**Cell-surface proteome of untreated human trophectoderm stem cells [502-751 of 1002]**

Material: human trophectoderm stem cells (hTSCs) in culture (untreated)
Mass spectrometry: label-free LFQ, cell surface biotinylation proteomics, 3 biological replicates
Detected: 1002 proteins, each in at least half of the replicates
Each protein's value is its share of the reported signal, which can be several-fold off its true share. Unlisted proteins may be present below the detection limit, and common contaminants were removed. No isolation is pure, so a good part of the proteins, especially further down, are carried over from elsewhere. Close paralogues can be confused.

symbol,protein name,abundance (%),known location
KHDRBS1,"KH domain-containing, RNA-binding, signal transduction-associated protein 1",0.023,nucleus and cytoplasm
UQCRC2,"Cytochrome b-c1 complex subunit 2, mitochondrial",0.023,mitochondrion
PDE5A,"cGMP-specific 3',5'-cyclic phosphodiesterase",0.023,
MXRA5,Matrix-remodeling-associated protein 5,0.023,secreted
CLU,Clusterin,0.023,secreted and cytoplasm
PSME1,Proteasome activator complex subunit 1,0.023,
CORO1C,Coronin-1C,0.022,cell membrane and cell projection
GPC1,Glypican-1,0.022,cell membrane and endosome
PSMA1,Proteasome subunit alpha type-1,0.022,cytoplasm and nucleus
ABCC1,Multidrug resistance-associated protein 1,0.022,cell membrane and basolateral cell membrane
PRMT1,Protein arginine N-methyltransferase 1,0.022,nucleus and nucleoplasm
GDI2,Rab GDP dissociation inhibitor beta,0.022,cytoplasm and membrane
CTNND1,Catenin delta-1,0.022,cell junction and adherens junction
PGD,"6-phosphogluconate dehydrogenase, decarboxylating",0.021,cytoplasm
IMPDH2,Inosine-5'-monophosphate dehydrogenase 2,0.021,cytoplasm and nucleus
AHCY,Adenosylhomocysteinase,0.021,cytoplasm and melanosome
HNRNPR,Heterogeneous nuclear ribonucleoprotein R,0.021,nucleus and microsome
EPB41L2,Band 4.1-like protein 2,0.021,cytoplasm and cytoskeleton
EIF2S3/EIF2S3B,Eukaryotic translation initiation factor 2 subunit 3,0.021,cytoplasm and cytosol
MYH6,Myosin-6,0.021,cytoplasm and myofibril
RPL27,Large ribosomal subunit protein eL27,0.021,cytoplasm and cytosol
LRRC59,Leucine-rich repeat-containing protein 59,0.021,microsome membrane and endoplasmic reticulum
PDHB,"Pyruvate dehydrogenase E1 component subunit beta, mitochondrial",0.021,mitochondrion
RAB1A,Ras-related protein Rab-1A,0.021,Golgi and endoplasmic reticulum
ANTXR2,Anthrax toxin receptor 2,0.021,cell membrane and endoplasmic reticulum
CPNE1,Copine-1,0.021,nucleus and cytoplasm
XRCC5,X-ray repair cross-complementing protein 5,0.021,nucleus and nucleolus
GFPT1,Glutamine--fructose-6-phosphate aminotransferase [isomerizing] 1,0.021,
LARS1,"Leucine--tRNA ligase, cytoplasmic",0.021,cytoplasm
TPR,Nucleoprotein TPR,0.021,nucleus and nuclear pore complex
HMGB1,High mobility group protein B1,0.021,nucleus and chromosome
LMNB1,Lamin-B1,0.021,nucleus
CAPN2,Calpain-2 catalytic subunit,0.02,cytoplasm and cell membrane
TAGLN2,Transgelin-2,0.02,
IDH3B,"Isocitrate dehydrogenase [NAD] subunit beta, mitochondrial",0.02,mitochondrion
FKBP9,Peptidyl-prolyl cis-trans isomerase FKBP9,0.02,endoplasmic reticulum
PSMA7,Proteasome subunit alpha type-7,0.02,cytoplasm and nucleus
RPS12,Small ribosomal subunit protein eS12,0.02,cytoplasm and nucleus
NOMO1/NOMO3/NOMO2,BOS complex subunit NOMO1,0.02,endoplasmic reticulum
PITRM1,"Presequence protease, mitochondrial",0.02,mitochondrion
PTPN23,Tyrosine-protein phosphatase non-receptor type 23,0.02,nucleus and cytoplasm
LETM1,Mitochondrial proton/calcium exchanger protein,0.02,mitochondrion
RPS27,Small ribosomal subunit protein eS27,0.02,cytoplasm and nucleus
IFI16,Gamma-interferon-inducible protein 16,0.019,nucleus and cytoplasm
KIF5B,Kinesin-1 heavy chain,0.019,cytoplasm and cytoskeleton
HSPE1,"10 kDa heat shock protein, mitochondrial",0.019,mitochondrion
MAP1B,Microtubule-associated protein 1B,0.019,cytoplasm and cytoskeleton
GPD2,"Glycerol-3-phosphate dehydrogenase, mitochondrial",0.019,mitochondrion
EIF3C/EIF3CL,Eukaryotic translation initiation factor 3 subunit C,0.019,cytoplasm
AP2A1,AP-2 complex subunit alpha-1,0.019,cell membrane and membrane
TMED10,Transmembrane emp24 domain-containing protein 10,0.019,endoplasmic reticulum and Golgi
LNPEP,Leucyl-cystinyl aminopeptidase,0.019,cell membrane and secreted
SEC31A,Protein transport protein Sec31A,0.019,cytoplasm and cytoplasmic vesicle
SEPTIN11,Septin-11,0.019,cytoplasm and cytoskeleton
TRIM25,E3 ubiquitin/ISG15 ligase TRIM25,0.019,cytoplasm and stress granule
EIF3E,Eukaryotic translation initiation factor 3 subunit E,0.019,cytoplasm and nucleus
C1QBP,"Complement component 1 Q subcomponent-binding protein, mitochondrial",0.019,mitochondrion and nucleus
ILF2,Interleukin enhancer-binding factor 2,0.019,nucleus and nucleolus
TMEM33,Transmembrane protein 33,0.019,endoplasmic reticulum and melanosome
ALDH18A1,Delta-1-pyrroline-5-carboxylate synthase,0.019,mitochondrion
RRAS,Ras-related protein R-Ras,0.019,cell membrane
QSOX1,Sulfhydryl oxidase 1,0.019,Golgi and secreted
STAT1,Signal transducer and activator of transcription 1-alpha/beta,0.019,cytoplasm and nucleus
CEMIP2,Cell surface hyaluronidase CEMIP2,0.019,cell membrane
MINPP1,Multiple inositol polyphosphate phosphatase 1,0.019,endoplasmic reticulum and secreted
CTSC,Dipeptidyl peptidase 1,0.019,lysosome
MT-CO2,Cytochrome c oxidase subunit 2,0.019,mitochondrion
ACO2,"Aconitate hydratase, mitochondrial",0.018,mitochondrion
GLG1,Golgi apparatus protein 1,0.018,Golgi and cytoplasm
PCCB,"Propionyl-CoA carboxylase beta chain, mitochondrial",0.018,mitochondrion
RBMX/RBMXL2,"RNA-binding motif protein, X chromosome",0.018,nucleus
RPL22,Large ribosomal subunit protein eL22,0.018,cytoplasm
SCCPDH,Saccharopine dehydrogenase-like oxidoreductase,0.018,
SLC44A2,Choline transporter-like protein 2,0.018,cell membrane and mitochondrion
RAB1B/RAB1C,Ras-related protein Rab-1B,0.018,cytoplasm and membrane
ICAM1,Intercellular adhesion molecule 1,0.018,membrane
EEF1D,Elongation factor 1-delta,0.018,nucleus
ATP5F1C,"ATP synthase F(1) complex subunit gamma, mitochondrial",0.018,mitochondrion
SP100,Nuclear autoantigen Sp-100,0.018,nucleus and pml body
SAMHD1,Deoxynucleoside triphosphate triphosphohydrolase SAMHD1,0.018,nucleus and chromosome
DHCR7,7-dehydrocholesterol reductase,0.018,endoplasmic reticulum
COX4I1,"Cytochrome c oxidase subunit 4 isoform 1, mitochondrial",0.018,mitochondrion
SRSF1,Serine/arginine-rich splicing factor 1,0.018,cytoplasm and nucleus
NME2,Nucleoside diphosphate kinase B,0.017,cytoplasm and cell projection
TJP1,Tight junction protein 1,0.017,cell membrane and cell junction
PDLIM1,PDZ and LIM domain protein 1,0.017,cytoplasm and cytoskeleton
NRP2,Neuropilin-2,0.017,membrane and secreted
TRIM28,Transcription intermediary factor 1-beta,0.017,nucleus
ACAD9,"Complex I assembly factor ACAD9, mitochondrial",0.017,mitochondrion
ALDOC,Fructose-bisphosphate aldolase C,0.017,
SON,Protein SON,0.017,nucleus
RPL10,Large ribosomal subunit protein uL16,0.017,cytoplasm
XPO1,Exportin-1,0.017,cytoplasm and nucleus
CPZ,Carboxypeptidase Z,0.017,secreted and extracellular space
NPTN,Neuroplastin,0.017,cell membrane and postsynaptic density
PTGR1,Prostaglandin reductase 1,0.017,cytoplasm
SRPRA,Signal recognition particle receptor subunit alpha,0.017,endoplasmic reticulum
PSMC4,26S proteasome regulatory subunit 6B,0.017,cytoplasm and nucleus
HSPA4,Heat shock 70 kDa protein 4,0.017,cytoplasm
SRSF7,Serine/arginine-rich splicing factor 7,0.017,nucleus and cytoplasm
PHGDH,D-3-phosphoglycerate dehydrogenase,0.016,
LDLR,Low-density lipoprotein receptor,0.016,cell membrane and membrane
RARS1,"Arginine--tRNA ligase, cytoplasmic",0.016,cytoplasm and cytosol
STIP1,Stress-induced-phosphoprotein 1,0.016,cytoplasm and nucleus
ENG,Endoglin,0.016,cell membrane
SGSH,N-sulphoglucosamine sulphohydrolase,0.016,lysosome
HLA-C,"HLA class I histocompatibility antigen, C alpha chain",0.016,cell membrane and endoplasmic reticulum
DECR1,"2,4-dienoyl-CoA reductase [(3E)-enoyl-CoA-producing], mitochondrial",0.016,mitochondrion
HSD17B12,Very-long-chain 3-oxoacyl-CoA reductase,0.016,endoplasmic reticulum
ECI2,Enoyl-CoA delta isomerase 2,0.016,mitochondrion and peroxisome
YWHAH,14-3-3 protein eta,0.016,
B2M,Beta-2-microglobulin,0.016,secreted and cell surface
PCMT1,Protein-L-isoaspartate(D-aspartate) O-methyltransferase,0.016,cytoplasm and cytosol
TPP1,Tripeptidyl-peptidase 1,0.016,lysosome and melanosome
GPI,Glucose-6-phosphate isomerase,0.016,cytoplasm and secreted
ARCN1,Coatomer subunit delta,0.016,cytoplasm and Golgi
TUBA1A/TUBA3D/TUBA3C/…,Tubulin alpha-1A chain,0.016,cytoplasm and cytoskeleton
SF3B2,Splicing factor 3B subunit 2,0.016,nucleus
BCAM,Basal cell adhesion molecule,0.016,cell membrane
HNRNPA0,Heterogeneous nuclear ribonucleoprotein A0,0.016,nucleus
ARG1,Arginase-1,0.016,cytoplasm and cytoplasmic granule
ECH1,"Delta(3,5)-Delta(2,4)-dienoyl-CoA isomerase, mitochondrial",0.016,mitochondrion and peroxisome
SLC25A1,"Tricarboxylate transport protein, mitochondrial",0.016,mitochondrion
DSG2,Desmoglein-2,0.016,cell membrane and cell junction
ATP6V1A,V-type proton ATPase catalytic subunit A,0.016,cytoplasm and cytosol
PLIN3,Perilipin-3,0.016,lipid droplet and endosome membrane
ANTXR1,Anthrax toxin receptor 1,0.016,cell membrane and cell projection
NSF,Vesicle-fusing ATPase,0.016,cytoplasm
THY1,Thy-1 membrane glycoprotein,0.016,cell membrane
NPEPPS,Puromycin-sensitive aminopeptidase,0.016,cytoplasm and cytosol
ATP2B1,Plasma membrane calcium-transporting ATPase 1,0.015,cell membrane and basolateral cell membrane
GGH,Gamma-glutamyl hydrolase,0.015,secreted and extracellular space
PDIA5,Protein disulfide-isomerase A5,0.015,endoplasmic reticulum
S100A9,Protein S100-A9,0.015,secreted and cytoplasm
FAT1,Protocadherin Fat 1,0.015,cell membrane and nucleus
SDF4,45 kDa calcium-binding protein,0.015,Golgi and cytoplasm
DOCK7,Dedicator of cytokinesis protein 7,0.015,cell projection and axon
HSD17B10,3-hydroxyacyl-CoA dehydrogenase type-2,0.015,mitochondrion
MYDGF,Myeloid-derived growth factor,0.015,secreted and endoplasmic reticulum
KARS1,Lysine--tRNA ligase,0.015,cytoplasm and cytosol
RPS23,Small ribosomal subunit protein uS12,0.015,cytoplasm and cytosol
RPS24,Small ribosomal subunit protein eS24,0.015,cytoplasm and nucleus
FUS,RNA-binding protein FUS,0.015,nucleus
SERPINA3,Alpha-1-antichymotrypsin,0.015,secreted
PRPF6,Pre-mRNA-processing factor 6,0.015,nucleus and nucleoplasm
LOX,Protein-lysine 6-oxidase,0.015,secreted and extracellular space
TMX3,Protein disulfide-isomerase TMX3,0.015,endoplasmic reticulum
ARL8B,ADP-ribosylation factor-like protein 8B,0.015,late endosome membrane and lysosome
FARSB,Phenylalanine--tRNA ligase beta subunit,0.015,cytoplasm
ACO1,Cytoplasmic aconitate hydratase,0.015,cytoplasm and cytosol
RPL21,Large ribosomal subunit protein eL21,0.015,cytoplasm and cytosol
RDX,Radixin,0.015,cell membrane and cytoplasm
SERPINE2,Glia-derived nexin,0.015,secreted and extracellular space
IPO5,Importin-5,0.015,cytoplasm and nucleus
CD46,Membrane cofactor protein,0.015,cytoplasmic vesicle and secretory vesicle
USO1,General vesicular transport factor p115,0.015,cytoplasm and cytosol
GBA1,Lysosomal acid glucosylceramidase,0.015,lysosome
AGRN,Agrin,0.014,secreted and extracellular space
ESD,S-formylglutathione hydrolase,0.014,cytoplasm and cytoplasmic vesicle
AZGP1,Zinc-alpha-2-glycoprotein,0.014,secreted
TMEM30A,Cell cycle control protein 50A,0.014,membrane and cell membrane
FDXR,"NADPH:adrenodoxin oxidoreductase, mitochondrial",0.014,mitochondrion
RPS15,Small ribosomal subunit protein uS19,0.014,cytoplasm
AKR1C1/AKR1C2/AKR1C3,Aldo-keto reductase family 1 member C1,0.014,cytoplasm and cytosol
CTNNB1,Catenin beta-1,0.014,cytoplasm and nucleus
ERAP2,Endoplasmic reticulum aminopeptidase 2,0.014,endoplasmic reticulum
EFTUD2,116 kDa U5 small nuclear ribonucleoprotein component,0.014,nucleus
COL18A1,Collagen alpha-1(XVIII) chain,0.014,secreted and extracellular space
ACTR2,Actin-related protein 2,0.014,cytoplasm and cytoskeleton
HMGA1,High mobility group protein HMG-I/HMG-Y,0.014,nucleus and chromosome
BZW1,eIF5-mimic protein 2,0.014,
HUWE1,E3 ubiquitin-protein ligase HUWE1,0.014,cytoplasm and nucleus
USP7,Ubiquitin carboxyl-terminal hydrolase 7,0.013,nucleus and cytoplasm
EZR,Ezrin,0.013,apical cell membrane and cell projection
TUBB2B/TUBB2A,Tubulin beta-2B chain,0.013,cytoplasm and cytoskeleton
STEAP3,Metalloreductase STEAP3,0.013,endosome membrane
ADAM9,Disintegrin and metalloproteinase domain-containing protein 9,0.013,cell membrane and secreted
TMED9,Transmembrane emp24 domain-containing protein 9,0.013,endoplasmic reticulum and Golgi
CPT1A,"Carnitine O-palmitoyltransferase 1, liver isoform",0.013,mitochondrion
EIF3D,Eukaryotic translation initiation factor 3 subunit D,0.013,cytoplasm
ANXA3,Annexin A3,0.013,
S100A10,Protein S100-A10,0.013,
RPL27A,Large ribosomal subunit protein uL15,0.013,cytoplasm
TAGLN,Transgelin,0.013,cytoplasm
SLC25A12,"Electrogenic aspartate/glutamate antiporter SLC25A12, mitochondrial",0.013,mitochondrion
THRAP3,Thyroid hormone receptor-associated protein 3,0.013,nucleus and nucleoplasm
CPD,Carboxypeptidase D,0.013,cell membrane
PYCR1,"Pyrroline-5-carboxylate reductase 1, mitochondrial",0.013,mitochondrion
FKBP1A,Peptidyl-prolyl cis-trans isomerase FKBP1A,0.013,cytoplasm and cytosol
SET,Protein SET,0.013,
KLC1,Kinesin light chain 1,0.013,cell projection and growth cone
LIMA1,LIM domain and actin-binding protein 1,0.013,cytoplasm and cell junction
AARS1,"Alanine--tRNA ligase, cytoplasmic",0.013,cytoplasm and nucleus
NUP93,Nuclear pore complex protein Nup93,0.013,nucleus and nuclear pore complex
GBP1,Guanylate-binding protein 1,0.013,cytoplasmic vesicle membrane and Golgi
SACM1L,Phosphatidylinositol-3-phosphatase SAC1,0.012,endoplasmic reticulum and Golgi
FBL,rRNA 2'-O-methyltransferase fibrillarin,0.012,nucleus and nucleolus
AEBP1,Adipocyte enhancer-binding protein 1,0.012,secreted and cytoplasm
KTN1,Kinectin,0.012,endoplasmic reticulum
FDFT1,Squalene synthase,0.012,endoplasmic reticulum
TAP2,Antigen peptide transporter 2,0.012,endoplasmic reticulum
JCAD,Junctional cadherin 5-associated protein,0.012,cell junction and adherens junction
PSMA6,Proteasome subunit alpha type-6,0.012,cytoplasm and nucleus
RPS19,Small ribosomal subunit protein eS19,0.012,cytoplasm and nucleus
LONP1,"Lon protease homolog, mitochondrial",0.012,mitochondrion
CAPN1,Calpain-1 catalytic subunit,0.012,cytoplasm and cell membrane
KHSRP,Far upstream element-binding protein 2,0.012,nucleus and cytoplasm
P3H3,Prolyl 3-hydroxylase 3,0.012,endoplasmic reticulum
ACSL3,Fatty acid CoA ligase Acsl3,0.012,mitochondrion and peroxisome
MAT2A,S-adenosylmethionine synthase isoform type-2,0.012,
PSMA3,Proteasome subunit alpha type-3,0.012,cytoplasm and nucleus
PPP1CA,Serine/threonine-protein phosphatase PP1-alpha catalytic subunit,0.012,cytoplasm and nucleus
RECQL,ATP-dependent DNA helicase Q1,0.012,nucleus
TXNRD1,"Thioredoxin reductase 1, cytoplasmic",0.012,cytoplasm and nucleus
UQCRFS1/UQCRFS1P1,"Cytochrome b-c1 complex subunit Rieske, mitochondrial",0.012,mitochondrion
PRCP,Lysosomal Pro-X carboxypeptidase,0.012,lysosome
CSNK2A2,Casein kinase II subunit alpha',0.012,nucleus and cytoplasm
MAP2K1,Dual specificity mitogen-activated protein kinase kinase 1,0.012,cytoplasm and cytoskeleton
TOP1,DNA topoisomerase 1,0.012,nucleus and nucleolus
VPS35,Vacuolar protein sorting-associated protein 35,0.012,cytoplasm and membrane
PDLIM7,PDZ and LIM domain protein 7,0.011,cytoplasm and cytoskeleton
SNRPD3,Small nuclear ribonucleoprotein Sm D3,0.011,cytoplasm and cytosol
CKAP5,Cytoskeleton-associated protein 5,0.011,cytoplasm and cytoskeleton
SRSF3,Serine/arginine-rich splicing factor 3,0.011,nucleus and cytoplasm
NDUFV1,"NADH dehydrogenase [ubiquinone] flavoprotein 1, mitochondrial",0.011,mitochondrion
ALDH6A1,"Methylmalonate-semialdehyde/malonate-semialdehyde dehydrogenase [acylating], mitochondrial",0.011,mitochondrion
PPFIBP1,Liprin-beta-1,0.011,cytoplasm and cell cortex
SSR1,Translocon-associated protein subunit alpha,0.011,endoplasmic reticulum
VARS1,Valine--tRNA ligase,0.011,
SERPINF1,Pigment epithelium-derived factor,0.011,secreted and melanosome
PSMC2,26S proteasome regulatory subunit 7,0.011,cytoplasm
SEC22B,Vesicle-trafficking protein SEC22b,0.011,endoplasmic reticulum and Golgi
SDHA,"Succinate dehydrogenase [ubiquinone] flavoprotein subunit, mitochondrial",0.011,mitochondrion
DDX5,Probable ATP-dependent RNA helicase DDX5,0.011,nucleus and nucleolus
TECR,Very-long-chain enoyl-CoA reductase,0.011,endoplasmic reticulum
APOE,Apolipoprotein E,0.011,secreted and extracellular space
PSMC3,26S proteasome regulatory subunit 6A,0.011,cytoplasm and nucleus
HNRNPF,Heterogeneous nuclear ribonucleoprotein F,0.011,nucleus and nucleoplasm
MTHFD1,"C-1-tetrahydrofolate synthase, cytoplasmic",0.011,cytoplasm
SEC16A,Protein transport protein Sec16A,0.011,endoplasmic reticulum and Golgi
TOMM70,Mitochondrial import receptor subunit TOM70,0.011,mitochondrion
EFNB1,Ephrin-B1,0.011,cell membrane and membrane raft
CPNE3,Copine-3,0.011,nucleus and cytoplasm
TPP2,Tripeptidyl-peptidase 2,0.011,cytoplasm and nucleus
TIMP1,Metalloproteinase inhibitor 1,0.011,secreted
UGP2,UTP--glucose-1-phosphate uridylyltransferase,0.011,cytoplasm
HGF,Hepatocyte growth factor,0.011,
EIF3B,Eukaryotic translation initiation factor 3 subunit B,0.011,cytoplasm and stress granule
HNRNPH3,Heterogeneous nuclear ribonucleoprotein H3,0.011,nucleus
PMPCB,Mitochondrial-processing peptidase subunit beta,0.011,mitochondrion